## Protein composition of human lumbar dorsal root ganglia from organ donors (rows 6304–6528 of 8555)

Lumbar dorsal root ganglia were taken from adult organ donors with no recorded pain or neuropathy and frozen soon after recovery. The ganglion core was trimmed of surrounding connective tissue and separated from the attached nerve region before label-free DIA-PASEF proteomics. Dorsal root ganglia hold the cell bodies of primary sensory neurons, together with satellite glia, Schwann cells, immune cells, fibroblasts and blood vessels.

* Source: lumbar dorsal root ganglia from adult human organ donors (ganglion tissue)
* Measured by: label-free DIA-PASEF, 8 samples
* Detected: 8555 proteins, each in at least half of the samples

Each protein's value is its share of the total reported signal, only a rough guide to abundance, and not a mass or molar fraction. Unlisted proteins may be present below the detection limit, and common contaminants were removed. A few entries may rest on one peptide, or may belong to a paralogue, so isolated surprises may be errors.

| Gene | Protein name | Abundance (ppm) | Seen in |
| --- | --- | --- | --- |
| CPXM1 | Probable carboxypeptidase X1 | 9.7 | 8/8 |
| SLC43A2 | Large neutral amino acids transporter small subunit 4 | 9.7 | 8/8 |
| CHD1 | Chromodomain-helicase-DNA-binding protein 1 | 9.7 | 8/8 |
| PLXDC1 | Plexin domain-containing protein 1 | 9.7 | 8/8 |
| ERCC5 | DNA excision repair protein ERCC-5 | 9.6 | 8/8 |
| TMEM94 | Transmembrane protein 94 | 9.6 | 8/8 |
| SCARB1 | Scavenger receptor class B member 1 | 9.6 | 8/8 |
| TMEM177 | Transmembrane protein 177 | 9.6 | 8/8 |
| PDE11A | Dual 3',5'-cyclic-AMP and -GMP phosphodiesterase 11A | 9.6 | 8/8 |
| KIF1C | Kinesin-like protein KIF1C | 9.6 | 8/8 |
| PGS1 | CDP-diacylglycerol--glycerol-3-phosphate 3-phosphatidyltransferase, mitochondrial | 9.6 | 8/8 |
| DENND4B | DENN domain-containing protein 4B | 9.6 | 8/8 |
| SUDS3 | Sin3 histone deacetylase corepressor complex component SDS3 | 9.6 | 8/8 |
| EIF4ENIF1 | Eukaryotic translation initiation factor 4E transporter | 9.6 | 8/8 |
| SPATS2 | Spermatogenesis-associated serine-rich protein 2 | 9.6 | 8/8 |
| RANBP10 | Ran-binding protein 10 | 9.6 | 8/8 |
| TIAM1 | Rho guanine nucleotide exchange factor TIAM1 | 9.6 | 8/8 |
| MACROD2 | ADP-ribose glycohydrolase MACROD2 | 9.6 | 8/8 |
| LLPH | Protein LLP homolog | 9.6 | 8/8 |
| MRPL51 | Large ribosomal subunit protein mL51 | 9.6 | 8/8 |
| TARBP2 | RISC-loading complex subunit TARBP2 | 9.6 | 8/8 |
| GDAP2 | Ganglioside-induced differentiation-associated protein 2 | 9.6 | 8/8 |
| MRPS35 | Small ribosomal subunit protein mS35 | 9.6 | 8/8 |
| BMP2K | BMP-2-inducible protein kinase | 9.6 | 8/8 |
| TM6SF1 | Transmembrane 6 superfamily member 1 | 9.6 | 8/8 |
| REL | Proto-oncogene c-Rel | 9.6 | 8/8 |
| FAIM | Fas apoptotic inhibitory molecule 1 | 9.6 | 8/8 |
| BLOC1S1 | Biogenesis of lysosome-related organelles complex 1 subunit 1 | 9.6 | 8/8 |
| IRAK4 | Interleukin-1 receptor-associated kinase 4 | 9.5 | 8/8 |
| ATG9A | Autophagy-related protein 9A | 9.5 | 8/8 |
| COMMD6 | COMM domain-containing protein 6 | 9.5 | 8/8 |
| IL34 | Interleukin-34 | 9.5 | 8/8 |
| POLE3 | DNA polymerase epsilon subunit 3 | 9.5 | 8/8 |
| SCARA5 | Scavenger receptor class A member 5 | 9.5 | 8/8 |
| RHOBTB3 | Rho-related BTB domain-containing protein 3 | 9.5 | 8/8 |
| RCBTB2 | RCC1 and BTB domain-containing protein 2 | 9.5 | 8/8 |
| TTC21B | Tetratricopeptide repeat protein 21B | 9.5 | 8/8 |
| FRG1 | Protein FRG1 | 9.5 | 8/8 |
| DDX20 | Probable ATP-dependent RNA helicase DDX20 | 9.5 | 8/8 |
| IFNGR1 | Interferon gamma receptor 1 | 9.5 | 8/8 |
| MEN1 | Menin | 9.5 | 8/8 |
| ADCY5 | Adenylate cyclase type 5 | 9.5 | 7/8 |
| SRCIN1 | SRC kinase signaling inhibitor 1 | 9.5 | 8/8 |
| FBXO42 | F-box only protein 42 | 9.5 | 8/8 |
| LLGL2 | LLGL scribble cell polarity complex component 2 | 9.5 | 8/8 |
| POLR1B | DNA-directed RNA polymerase I subunit RPA2 | 9.5 | 8/8 |
| CDC27 | Cell division cycle protein 27 homolog | 9.5 | 8/8 |
| AKAP6 | A-kinase anchor protein 6 | 9.5 | 8/8 |
| HEXD | Hexosaminidase D | 9.5 | 8/8 |
| SDF2L1 | Stromal cell-derived factor 2-like protein 1 | 9.4 | 8/8 |
| HEATR5B | HEAT repeat-containing protein 5B | 9.4 | 8/8 |
| WWP1 | NEDD4-like E3 ubiquitin-protein ligase WWP1 | 9.4 | 8/8 |
| SYT10 | Synaptotagmin-10 | 9.4 | 6/8 |
| AVL9 | Late secretory pathway protein AVL9 homolog | 9.4 | 8/8 |
| EEF2K | Eukaryotic elongation factor 2 kinase | 9.4 | 8/8 |
| TMEM120A | Transmembrane protein 120A | 9.4 | 8/8 |
| BNIP3 | BCL2/adenovirus E1B 19 kDa protein-interacting protein 3 | 9.4 | 8/8 |
| PSEN1 | Presenilin-1 | 9.4 | 8/8 |
| EPHA2 | Ephrin type-A receptor 2 | 9.4 | 8/8 |
| ANAPC1 | Anaphase-promoting complex subunit 1 | 9.4 | 8/8 |
| GFER | FAD-linked sulfhydryl oxidase ALR | 9.4 | 8/8 |
| RAB3IP | Rab-3A-interacting protein | 9.4 | 8/8 |
| MTMR7 | Phosphatidylinositol-3-phosphate phosphatase MTMR7 | 9.4 | 8/8 |
| TP53BP2 | Apoptosis-stimulating of p53 protein 2 | 9.4 | 8/8 |
| NAA20 | N-alpha-acetyltransferase 20 | 9.4 | 8/8 |
| DMAC2 | Distal membrane-arm assembly complex protein 2 | 9.4 | 7/8 |
| GTF2B | Transcription initiation factor IIB | 9.4 | 8/8 |
| CELF4 | CUGBP Elav-like family member 4 | 9.4 | 8/8 |
| WBP4 | WW domain-binding protein 4 | 9.4 | 8/8 |
| CDS1 | Phosphatidate cytidylyltransferase 1 | 9.4 | 8/8 |
| COA6 | Cytochrome c oxidase assembly factor 6 homolog | 9.4 | 8/8 |
| GANC | Neutral alpha-glucosidase C | 9.4 | 8/8 |
| SESN1 | Sestrin-1 | 9.4 | 8/8 |
| NCOR2 | Nuclear receptor corepressor 2 | 9.4 | 8/8 |
| MARF1 | Meiosis regulator and mRNA stability factor 1 | 9.4 | 5/8 |
| HPS6 | BLOC-2 complex member HPS6 | 9.4 | 8/8 |
| STX1A | Syntaxin-1A | 9.3 | 8/8 |
| GATAD1 | GATA zinc finger domain-containing protein 1 | 9.3 | 8/8 |
| HECTD4 | Probable E3 ubiquitin-protein ligase HECTD4 | 9.3 | 8/8 |
| HCFC2 | Host cell factor 2 | 9.3 | 8/8 |
| CALHM2 | Calcium homeostasis modulator protein 2 | 9.3 | 8/8 |
| GFRA1 | GDNF family receptor alpha-1 | 9.3 | 8/8 |
| ADGRG1 | Adhesion G-protein coupled receptor G1 | 9.3 | 8/8 |
| NOSIP | Nitric oxide synthase-interacting protein | 9.3 | 8/8 |
| FBXO6 | F-box only protein 6 | 9.3 | 8/8 |
| AMPD3 | AMP deaminase 3 | 9.3 | 8/8 |
| RALYL | RNA-binding Raly-like protein | 9.3 | 8/8 |
| CPNE8 | Copine-8 | 9.3 | 8/8 |
| TSPAN6 | Tetraspanin-6 | 9.3 | 8/8 |
| KLHL22 | Kelch-like protein 22 | 9.3 | 8/8 |
| FCF1 | rRNA-processing protein FCF1 homolog | 9.3 | 8/8 |
| C1GALT1C1 | C1GALT1-specific chaperone 1 | 9.3 | 8/8 |
| AZI2 | 5-azacytidine-induced protein 2 | 9.3 | 8/8 |
| AKR1B10 | Aldo-keto reductase family 1 member B10 | 9.3 | 8/8 |
| APAF1 | Apoptotic protease-activating factor 1 | 9.3 | 8/8 |
| NDC1 | Nucleoporin NDC1 | 9.3 | 8/8 |
| DHX57 | Putative ATP-dependent RNA helicase DHX57 | 9.3 | 8/8 |
| NAT1 | Arylamine N-acetyltransferase 1 | 9.3 | 8/8 |
| PDF | Peptide deformylase, mitochondrial | 9.3 | 7/8 |
| PHF14 | PHD finger protein 14 | 9.3 | 8/8 |
| PTRH1 | Peptidyl-tRNA hydrolase | 9.3 | 8/8 |
| FAM20C | Extracellular serine/threonine protein kinase FAM20C | 9.3 | 8/8 |
| POLR3F | DNA-directed RNA polymerase III subunit RPC6 | 9.3 | 8/8 |
| MTG1 | Mitochondrial ribosome-associated GTPase 1 | 9.3 | 8/8 |
| RASAL2 | Ras GTPase-activating protein nGAP | 9.3 | 8/8 |
| PDE1A | Dual specificity calcium/calmodulin-dependent 3',5'-cyclic nucleotide phosphodiesterase 1A | 9.3 | 8/8 |
| ITPKC | Inositol-trisphosphate 3-kinase C | 9.3 | 8/8 |
| EEF1AKNMT |  | 9.2 | 8/8 |
| SELENOS | Selenoprotein S | 9.2 | 8/8 |
| TPBGL | Trophoblast glycoprotein-like | 9.2 | 8/8 |
| NOL6 | Nucleolar protein 6 | 9.2 | 8/8 |
| MELTF | Melanotransferrin | 9.2 | 8/8 |
| FBXL8 | F-box/LRR-repeat protein 8 | 9.2 | 8/8 |
| MOV10 | Helicase MOV-10 | 9.2 | 8/8 |
| FARP2 | FERM, ARHGEF and pleckstrin domain-containing protein 2 | 9.2 | 8/8 |
| UNK | RING finger protein unkempt homolog | 9.2 | 8/8 |
| FBXW5 | F-box/WD repeat-containing protein 5 | 9.2 | 8/8 |
| INPP4B | Inositol polyphosphate 4-phosphatase type II | 9.2 | 8/8 |
| SPEN | Msx2-interacting protein | 9.2 | 8/8 |
| MAPK13 | Mitogen-activated protein kinase 13 | 9.2 | 8/8 |
| MCOLN1 | Mucolipin-1 | 9.2 | 8/8 |
| DAB1 | Disabled homolog 1 | 9.2 | 8/8 |
| KLHL42 | Kelch-like protein 42 | 9.2 | 8/8 |
| EBF2 | Transcription factor COE2 | 9.2 | 8/8 |
| TSPYL2 | Testis-specific Y-encoded-like protein 2 | 9.2 | 8/8 |
| PCDH9 | Protocadherin-9 | 9.2 | 8/8 |
| PTAR1 | Protein prenyltransferase alpha subunit repeat-containing protein 1 | 9.2 | 8/8 |
| APOL3 | Apolipoprotein L3 | 9.2 | 8/8 |
| TFE3 | Transcription factor E3 | 9.2 | 8/8 |
| CEBPB | CCAAT/enhancer-binding protein beta | 9.2 | 8/8 |
| OGFOD3 | 2-oxoglutarate and iron-dependent oxygenase domain-containing protein 3 | 9.2 | 8/8 |
| PPP4R4 | Serine/threonine-protein phosphatase 4 regulatory subunit 4 | 9.2 | 8/8 |
| SLC25A14 | Brain mitochondrial carrier protein 1 | 9.2 | 8/8 |
| TRIM5 | Tripartite motif-containing protein 5 | 9.2 | 8/8 |
| DOK2 | Docking protein 2 | 9.1 | 8/8 |
| MAD2L1BP | MAD2L1-binding protein | 9.1 | 8/8 |
| UGCG | Ceramide glucosyltransferase | 9.1 | 8/8 |
| TCEAL4 | Transcription elongation factor A protein-like 4 | 9.1 | 8/8 |
| PPT2 | Lysosomal thioesterase PPT2 | 9.1 | 8/8 |
| CASP8 | Caspase-8 | 9.1 | 8/8 |
| FIG4 | Polyphosphoinositide phosphatase | 9.1 | 8/8 |
| COA3 | Cytochrome c oxidase assembly factor 3 homolog, mitochondrial | 9.1 | 8/8 |
| LIG4 | DNA ligase 4 | 9.1 | 8/8 |
| LRRN1 | Leucine-rich repeat neuronal protein 1 | 9.1 | 8/8 |
| TRAFD1 | TRAF-type zinc finger domain-containing protein 1 | 9.1 | 7/8 |
| MAP4K5 | Mitogen-activated protein kinase kinase kinase kinase 5 | 9.1 | 8/8 |
| SLC9A1 | Sodium/hydrogen exchanger 1 | 9.1 | 8/8 |
| LOX | Protein-lysine 6-oxidase | 9.1 | 8/8 |
| CLEC1A | C-type lectin domain family 1 member A | 9.1 | 7/8 |
| MINPP1 | Multiple inositol polyphosphate phosphatase 1 | 9.1 | 8/8 |
| PNKD | Probable thioesterase PNKD | 9.1 | 8/8 |
| IGKV1-13 | Immunoglobulin kappa variable 1-13 | 9.1 | 8/8 |
| ITPRIP | Inositol 1,4,5-trisphosphate receptor-interacting protein | 9.1 | 8/8 |
| IFT22 | Intraflagellar transport protein 22 homolog | 9.1 | 8/8 |
| USP53 | Ubiquitin carboxyl-terminal hydrolase 53 | 9.1 | 8/8 |
| PIAS1 | E3 SUMO-protein ligase PIAS1 | 9.1 | 8/8 |
| POLG2 | DNA polymerase subunit gamma-2 | 9.1 | 8/8 |
| SLC35B1 | Solute carrier family 35 member B1 | 9 | 8/8 |
| ALG10B | Dol-P-Glc:Glc(2)Man(9)GlcNAc(2)-PP-Dol alpha-1,2-glucosyltransferase | 9 | 8/8 |
| MAP3K11 | Mitogen-activated protein kinase kinase kinase 11 | 9 | 8/8 |
| BLNK | B-cell linker protein | 9 | 8/8 |
| PSME3IP1 | PSME3-interacting protein | 9 | 8/8 |
| TDRKH | Tudor and KH domain-containing protein | 9 | 8/8 |
| ELOVL4 | Very long chain fatty acid elongase 4 | 9 | 7/8 |
| BCL10 | B-cell lymphoma/leukemia 10 | 9 | 8/8 |
| STX10 | Syntaxin-10 | 9 | 8/8 |
| AMOT | Angiomotin | 9 | 8/8 |
| UTP3 | Something about silencing protein 10 | 9 | 8/8 |
| SPHKAP | A-kinase anchor protein SPHKAP | 9 | 8/8 |
| SYT1 | Synaptotagmin-1 | 9 | 8/8 |
| TMEM201 | Transmembrane protein 201 | 9 | 8/8 |
| SPRED1 | Sprouty-related, EVH1 domain-containing protein 1 | 9 | 8/8 |
| POM121 | Nuclear envelope pore membrane protein POM 121 | 9 | 8/8 |
| GGA3 | ADP-ribosylation factor-binding protein GGA3 | 9 | 8/8 |
| SNX13 | Sorting nexin-13 | 9 | 8/8 |
| MEGF9 | Multiple epidermal growth factor-like domains protein 9 | 9 | 8/8 |
| TSPAN7 | Tetraspanin-7 | 9 | 8/8 |
| SAMD9L | Sterile alpha motif domain-containing protein 9-like | 8.9 | 8/8 |
| P3H3 | Prolyl 3-hydroxylase 3 | 8.9 | 8/8 |
| ATP6V0A2 | V-type proton ATPase 116 kDa subunit a 2 | 8.9 | 8/8 |
| NEDD1 | Protein NEDD1 | 8.9 | 8/8 |
| LRCH1 | Leucine-rich repeat and calponin homology domain-containing protein 1 | 8.9 | 8/8 |
| MAPK12 | Mitogen-activated protein kinase 12 | 8.9 | 8/8 |
| ACTN3 | Alpha-actinin-3 | 8.9 | 8/8 |
| RIOX2 | Ribosomal oxygenase 2 | 8.9 | 8/8 |
| CLPTM1L | Lipid scramblase CLPTM1L | 8.9 | 8/8 |
| ADIRF | Adipogenesis regulatory factor | 8.9 | 7/8 |
| MTPAP | Poly(A) RNA polymerase, mitochondrial | 8.9 | 8/8 |
| TRARG1 | Trafficking regulator of GLUT4 1 | 8.9 | 8/8 |
| LENG9 | Leukocyte receptor cluster member 9 | 8.9 | 8/8 |
| DSTYK | Dual serine/threonine and tyrosine protein kinase | 8.9 | 8/8 |
| TGFBR3 | Transforming growth factor beta receptor type 3 | 8.9 | 8/8 |
| PDCD2 | Programmed cell death protein 2 | 8.9 | 8/8 |
| YEATS4 | YEATS domain-containing protein 4 | 8.9 | 8/8 |
| SYN2 | Synapsin-2 | 8.9 | 8/8 |
| ACTN2 | Alpha-actinin-2 | 8.9 | 7/8 |
| FAM234B | Protein FAM234B | 8.9 | 8/8 |
| CLDN5 | Claudin-5 | 8.9 | 8/8 |
| SLC38A10 | Solute carrier family 38 member 10 | 8.9 | 8/8 |
| SLC25A35 | Solute carrier family 25 member 35 | 8.9 | 8/8 |
| ARHGAP30 | Rho GTPase-activating protein 30 | 8.9 | 8/8 |
| PSEN2 | Presenilin-2 | 8.9 | 8/8 |
| CATIP | Ciliogenesis-associated TTC17-interacting protein | 8.9 | 7/8 |
| RALGAPA2 | Ral GTPase-activating protein subunit alpha-2 | 8.9 | 8/8 |
| NOL9 | Polynucleotide 5'-hydroxyl-kinase NOL9 | 8.9 | 8/8 |
| B9D2 | B9 domain-containing protein 2 | 8.8 | 8/8 |
| EPB42 | Protein 4.2 | 8.8 | 8/8 |
| PECR | Peroxisomal trans-2-enoyl-CoA reductase | 8.8 | 8/8 |
| CSTF2T | Cleavage stimulation factor subunit 2 tau variant | 8.8 | 8/8 |
| LONRF2 | LON peptidase N-terminal domain and RING finger protein 2 | 8.8 | 8/8 |
| ARHGEF18 | Rho guanine nucleotide exchange factor 18 | 8.8 | 8/8 |
| COX11 | Cytochrome c oxidase assembly protein COX11, mitochondrial | 8.8 | 8/8 |
| TMEM231 | Transmembrane protein 231 | 8.8 | 6/8 |
| PRPF38A | Pre-mRNA-splicing factor 38A | 8.8 | 8/8 |
| MRTFB | Myocardin-related transcription factor B | 8.8 | 8/8 |
| C3AR1 | C3a anaphylatoxin chemotactic receptor | 8.8 | 8/8 |
| TAF4 | Transcription initiation factor TFIID subunit 4 | 8.8 | 8/8 |
| UHRF2 | E3 ubiquitin-protein ligase UHRF2 | 8.8 | 8/8 |
| QTRT2 | Queuine tRNA-ribosyltransferase accessory subunit 2 | 8.8 | 8/8 |
| HECA | Headcase protein homolog | 8.8 | 8/8 |
| PALM3 | Paralemmin-3 | 8.8 | 8/8 |
| CRADD | Death domain-containing protein CRADD | 8.8 | 7/8 |
| WDR75 | WD repeat-containing protein 75 | 8.8 | 8/8 |
| RAPGEF2 | Rap guanine nucleotide exchange factor 2 | 8.8 | 8/8 |
| TIMM8A | Mitochondrial import inner membrane translocase subunit Tim8 A | 8.8 | 7/8 |